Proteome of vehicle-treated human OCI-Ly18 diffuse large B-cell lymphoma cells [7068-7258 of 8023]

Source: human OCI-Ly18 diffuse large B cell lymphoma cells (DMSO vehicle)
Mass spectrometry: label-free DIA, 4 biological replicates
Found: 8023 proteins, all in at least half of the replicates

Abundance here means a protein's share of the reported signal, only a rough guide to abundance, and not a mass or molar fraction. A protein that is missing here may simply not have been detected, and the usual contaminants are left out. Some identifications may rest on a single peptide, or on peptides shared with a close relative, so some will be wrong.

Rank	Gene name	Description	Abundance (ppm)	Seen in
7068	SNAPC2	snRNA-activating protein complex subunit 2	1.3	4/4
7069	TMCC3	Transmembrane and coiled-coil domain protein 3	1.3	4/4
7070	HMGA2	High mobility group protein HMGI-C	1.3	4/4
7071	FZR1	Fizzy-related protein homolog	1.3	3/4
7072	RNF135	E3 ubiquitin-protein ligase RNF135	1.3	4/4
7073	IKBKE	Inhibitor of nuclear factor kappa-B kinase subunit epsilon	1.2	4/4
7074	ABCG1	ATP-binding cassette sub-family G member 1	1.2	4/4
7075	SCOC	Short coiled-coil protein	1.2	3/4
7076	SEC22A	Vesicle-trafficking protein SEC22a	1.2	3/4
7077	RAB43	Ras-related protein Rab-43	1.2	4/4
7078	THUMPD2	U6 snRNA (guanine-N(2))-methyltransferase THUMPD2	1.2	4/4
7079	TNFAIP3	Tumor necrosis factor alpha-induced protein 3	1.2	4/4
7080	TSR2	Pre-rRNA-processing protein TSR2 homolog	1.2	2/4
7081	STK11	Serine/threonine-protein kinase STK11	1.2	4/4
7082	CPXM1	Probable carboxypeptidase X1	1.2	2/4
7083	MED13L	Mediator of RNA polymerase II transcription subunit 13-like	1.2	4/4
7084	SUSD6	Sushi domain-containing protein 6	1.2	4/4
7085	PLXNC1	Plexin-C1	1.2	4/4
7086	YY1AP1	YY1-associated protein 1	1.2	4/4
7087	MRNIP	MRN complex-interacting protein	1.2	4/4
7088	TSEN15	tRNA-splicing endonuclease subunit Sen15	1.2	4/4
7089	SURF1	Surfeit locus protein 1	1.2	4/4
7090	ZBTB7A	Zinc finger and BTB domain-containing protein 7A	1.2	4/4
7091	ZBTB2	Zinc finger and BTB domain-containing protein 2	1.2	4/4
7092	LSM11	U7 snRNA-associated Sm-like protein LSm11	1.2	4/4
7093	GAREM1	GRB2-associated and regulator of MAPK protein 1	1.2	4/4
7094	ZSCAN18	Zinc finger and SCAN domain-containing protein 18	1.2	4/4
7095	TSPYL1	Testis-specific Y-encoded-like protein 1	1.2	4/4
7096	MAPK12	Mitogen-activated protein kinase 12	1.2	4/4
7097	GARRE1	Granule associated Rac and RHOG effector protein 1	1.2	4/4
7098	SYTL1	Synaptotagmin-like protein 1	1.2	4/4
7099	KCNMA1	Calcium-activated potassium channel subunit alpha-1	1.2	2/4
7100	TBC1D31	TBC1 domain family member 31	1.2	4/4
7101	PRKCQ	Protein kinase C theta type	1.2	4/4
7102	CYREN	Cell cycle regulator of non-homologous end joining	1.2	4/4
7103	RNF216	E3 ubiquitin-protein ligase RNF216	1.2	4/4
7104	ARHGAP6	Rho GTPase-activating protein 6	1.2	4/4
7105	NMT2	Glycylpeptide N-tetradecanoyltransferase 2	1.2	4/4
7106	KBTBD8	Kelch repeat and BTB domain-containing protein 8	1.2	4/4
7107	TTYH2	Protein tweety homolog 2	1.2	4/4
7108	TMCO6	Transmembrane and coiled-coil domain-containing protein 6	1.2	4/4
7109	NYNRIN	Protein NYNRIN	1.2	4/4
7110	NUDT18	8-oxo-dGDP phosphatase NUDT18	1.2	4/4
7111	ZFAND5	AN1-type zinc finger protein 5	1.2	4/4
7112	KLHDC3	Kelch domain-containing protein 3	1.2	4/4
7113	TEDC2	Tubulin epsilon and delta complex protein 2	1.2	4/4
7114	TERF1	Telomeric repeat-binding factor 1	1.2	4/4
7115	NQO2	Ribosyldihydronicotinamide dehydrogenase [quinone]	1.2	4/4
7116	KICS2	KICSTOR subunit 2	1.2	4/4
7117	RIPOR2	Rho family-interacting cell polarization regulator 2	1.2	3/4
7118	CHPF2	Chondroitin sulfate glucuronyltransferase	1.2	3/4
7119	S1PR2	Sphingosine 1-phosphate receptor 2	1.2	4/4
7120	ZNF419	Zinc finger protein 419	1.2	4/4
7121	KMT5C	Histone-lysine N-methyltransferase KMT5C	1.2	4/4
7122	PDE4A	3',5'-cyclic-AMP phosphodiesterase 4A	1.2	4/4
7123	MDM1	Nuclear protein MDM1	1.2	4/4
7124	FGGY	FGGY carbohydrate kinase domain-containing protein	1.2	4/4
7125	CDKN1A	Cyclin-dependent kinase inhibitor 1	1.2	4/4
7126	RAB3C	Ras-related protein Rab-3C	1.2	2/4
7127	SFMBT2	Scm-like with four MBT domains protein 2	1.2	4/4
7128	CCDC167	Coiled-coil domain-containing protein 167	1.2	4/4
7129	PRKD3	Serine/threonine-protein kinase D3	1.2	4/4
7130	USP42	Ubiquitin carboxyl-terminal hydrolase 42	1.1	4/4
7131	ACSM3	Acyl-coenzyme A synthetase ACSM3, mitochondrial	1.1	4/4
7132	SGO1	Shugoshin 1	1.1	4/4
7133	LHFPL2	LHFPL tetraspan subfamily member 2 protein	1.1	4/4
7134	USP38	Ubiquitin carboxyl-terminal hydrolase 38	1.1	4/4
7135	DGKQ	Diacylglycerol kinase theta	1.1	4/4
7136	TMEM168	Transmembrane protein 168	1.1	4/4
7137	COQ3	Ubiquinone biosynthesis O-methyltransferase, mitochondrial	1.1	4/4
7138	RTKN2	Rhotekin-2	1.1	4/4
7139	PPP1R3E	Protein phosphatase 1 regulatory subunit 3E	1.1	4/4
7140	ZNF385A	Zinc finger protein 385A	1.1	4/4
7141	SPOP	Speckle-type POZ protein	1.1	4/4
7142	SLC25A26	Mitochondrial S-adenosylmethionine carrier protein	1.1	3/4
7143	FARP2	FERM, ARHGEF and pleckstrin domain-containing protein 2	1.1	4/4
7144	TESC	Calcineurin B homologous protein 3	1.1	4/4
7145	GPC4	Glypican-4	1.1	4/4
7146	ESRRA	Steroid hormone receptor ERR1	1.1	4/4
7147	PIGQ	Phosphatidylinositol N-acetylglucosaminyltransferase subunit Q	1.1	4/4
7148	SGSM3	Small G protein signaling modulator 3	1.1	4/4
7149	BRAF	Serine/threonine-protein kinase B-raf	1.1	4/4
7150	UQCC4	Ubiquinol-cytochrome c reductase complex assembly factor 4	1.1	4/4
7151	TIMM8A	Mitochondrial import inner membrane translocase subunit Tim8 A	1.1	3/4
7152	MAN2C1	Alpha-mannosidase 2C1	1.1	4/4
7153	MAPT	Microtubule-associated protein tau	1.1	3/4
7154	TNK2	Activated CDC42 kinase 1	1.1	4/4
7155	ABI3	ABI gene family member 3	1.1	4/4
7156	POLR3G	DNA-directed RNA polymerase III subunit RPC7	1.1	4/4
7157	DMD	Dystrophin	1.1	4/4
7158	PYROXD1	Pyridine nucleotide-disulfide oxidoreductase domain-containing protein 1	1.1	4/4
7159	PVALB	Parvalbumin alpha	1.1	3/4
7160	RAB3A	Ras-related protein Rab-3A	1.1	4/4
7161	IFT56	Intraflagellar transport protein 56	1.1	4/4
7162	YIPF1	Protein YIPF1	1.1	4/4
7163	CDK17	Cyclin-dependent kinase 17	1.1	4/4
7164	TRMT2B	tRNA (uracil-5-)-methyltransferase homolog B	1.1	4/4
7165	MTURN	Maturin	1.1	2/4
7166	MEF2C	Myocyte-specific enhancer factor 2C	1.1	4/4
7167	MOCOS	Molybdenum cofactor sulfurase	1.1	4/4
7168	HDAC10	Polyamine deacetylase HDAC10	1.1	4/4
7169	TSC22D2	TSC22 domain family protein 2	1.1	4/4
7170	NGRN	Neugrin	1.1	4/4
7171	CDPF1	Cysteine-rich DPF motif domain-containing protein 1	1.1	4/4
7172	DDHD2	Triacylglycerol hydrolase DDHD2	1.1	4/4
7173	SLC35B1	Solute carrier family 35 member B1	1.1	3/4
7174	TRIM3	Tripartite motif-containing protein 3	1.1	4/4
7175	CROT	Peroxisomal carnitine O-octanoyltransferase	1.1	4/4
7176	CEP68	Centrosomal protein of 68 kDa	1.1	4/4
7177	LRP6	Low-density lipoprotein receptor-related protein 6	1.1	2/4
7178	BORCS7	BLOC-1-related complex subunit 7	1.1	3/4
7179	SPIN2A/SPIN2B	Spindlin-2A	1.1	4/4
7180	MCUB	Calcium uniporter regulatory subunit MCUb, mitochondrial	1.1	4/4
7181	B4GALT7	Beta-1,4-galactosyltransferase 7	1.1	4/4
7182	HEMK1	MTRF1L release factor glutamine methyltransferase	1.1	4/4
7183	B4GAT1	Beta-1,4-glucuronyltransferase 1	1.1	3/4
7184	ENKD1	Enkurin domain-containing protein 1	1	4/4
7185	METTL25	Probable methyltransferase-like protein 25	1	4/4
7186	ALKBH6	Probable RNA/DNA demethylase ALKBH6	1	4/4
7187	ULBP1	UL16-binding protein 1	1	3/4
7188	ST13P4	Putative protein FAM10A4	1	4/4
7189	SH3PXD2A	SH3 and PX domain-containing protein 2A	1	4/4
7190	AP1AR	AP-1 complex-associated regulatory protein	1	2/4
7191	SNX20	Sorting nexin-20	1	4/4
7192	ICOSLG	ICOS ligand	1	4/4
7193	TRIM36	E3 ubiquitin-protein ligase TRIM36	1	4/4
7194	LRP8	Low-density lipoprotein receptor-related protein 8	1	3/4
7195	ADGRE5	Adhesion G protein-coupled receptor E5	1	2/4
7196	CDK18	Cyclin-dependent kinase 18	1	3/4
7197	ZNF317	Zinc finger protein 317	1	3/4
7198	FBXO42	F-box only protein 42	1	4/4
7199	ZC3H12A	Endoribonuclease ZC3H12A	1	4/4
7200	ADPRH	ADP-ribosylhydrolase ARH1	1	4/4
7201	MAPDA	N6-Methyl-AMP deaminase	1	4/4
7202	TMEM167B	Protein kish-B	1	4/4
7203	APBB2	Amyloid beta precursor protein binding family B member 2	1	4/4
7204	SNX16	Sorting nexin-16	1	4/4
7205	NUS1	Dehydrodolichyl diphosphate synthase complex subunit NUS1	1	2/4
7206	SYNE1	Nesprin-1	1	4/4
7207	RNF10	E3 ubiquitin-protein ligase RNF10	1	4/4
7208	MGAT4B	Alpha-1,3-mannosyl-glycoprotein 4-beta-N-acetylglucosaminyltransferase B	1	2/4
7209	JRKL	Jerky protein homolog-like	1	4/4
7210	UBXN2A	UBX domain-containing protein 2A	1	4/4
7211	TMTC3	Protein O-mannosyl-transferase TMTC3	1	4/4
7212	ME1	NADP-dependent malic enzyme	1	2/4
7213	ZNF408	Zinc finger protein 408	1	3/4
7214	EPN2	Epsin-2	1	3/4
7215	F10	Coagulation factor X	1	3/4
7216	CCNE2	G1/S-specific cyclin-E2	1	4/4
7217	SLC4A4	Electrogenic sodium bicarbonate cotransporter 1	1	4/4
7218	MEST	Mesoderm-specific transcript homolog protein	1	4/4
7219	KIF1C	Kinesin-like protein KIF1C	1	4/4
7220	ZNF770	Zinc finger protein 770	1	4/4
7221	CHCHD7	Coiled-coil-helix-coiled-coil-helix domain-containing protein 7	1	4/4
7222	ZNF888	Zinc finger protein 888	1	4/4
7223	PGGHG	Protein-glucosylgalactosylhydroxylysine glucosidase	1	4/4
7224	ORAI1	Calcium release-activated calcium channel protein 1	0.99	3/4
7225	G6PC3	Glucose-6-phosphatase 3	0.99	4/4
7226	SAMD4B	Protein Smaug homolog 2	0.99	4/4
7227	ZNF668	Zinc finger protein 668	0.99	4/4
7228	BRWD3	Bromodomain and WD repeat-containing protein 3	0.99	4/4
7229	ARL13B	ADP-ribosylation factor-like protein 13B	0.99	4/4
7230	CCT6B	T-complex protein 1 subunit zeta-2	0.99	4/4
7231	NUDT22	Uridine diphosphate glucose pyrophosphatase NUDT22	0.99	4/4
7232	KDM4C	Lysine-specific demethylase 4C	0.98	4/4
7233	SNAPC5	snRNA-activating protein complex subunit 5	0.98	4/4
7234	KIAA0319L	Dyslexia-associated protein KIAA0319-like protein	0.98	4/4
7235	EFNB1	Ephrin-B1	0.98	4/4
7236	AKT3	RAC-gamma serine/threonine-protein kinase	0.98	4/4
7237	TANC1	Protein TANC1	0.97	3/4
7238	SSBP3	Single-stranded DNA-binding protein 3	0.97	4/4
7239	OVCA2	Esterase OVCA2	0.97	4/4
7240	ZER1	Protein zer-1 homolog	0.97	4/4
7241	PON2	Serum paraoxonase/arylesterase 2	0.97	3/4
7242	METAP1D	Methionine aminopeptidase 1D, mitochondrial	0.96	4/4
7243	OXTR	Oxytocin receptor	0.96	4/4
7244	CTDSP2	Carboxy-terminal domain RNA polymerase II polypeptide A small phosphatase 2	0.95	4/4
7245	PLD6	Mitochondrial cardiolipin hydrolase	0.95	4/4
7246	USP30	Ubiquitin carboxyl-terminal hydrolase 30	0.95	4/4
7247	NAA80	N-alpha-acetyltransferase 80	0.95	3/4
7248	BICD1	Protein bicaudal D homolog 1	0.95	4/4
7249	FAM193B	Protein FAM193B	0.95	4/4
7250	POMT2	Protein O-mannosyl-transferase 2	0.95	2/4
7251	TBC1D8B	TBC1 domain family member 8B	0.95	4/4
7252	CNST	Consortin	0.95	4/4
7253	KIAA0586	Protein TALPID3	0.95	4/4
7254	LIN9	Protein lin-9 homolog	0.95	4/4
7255	SUMF1	Formylglycine-generating enzyme	0.94	4/4
7256	SPPL2A	Signal peptide peptidase-like 2A	0.94	3/4
7257	FERRY3	Ferry endosomal RAB5 effector complex subunit 3	0.94	4/4
7258	FNIP1	Folliculin-interacting protein 1	0.94	3/4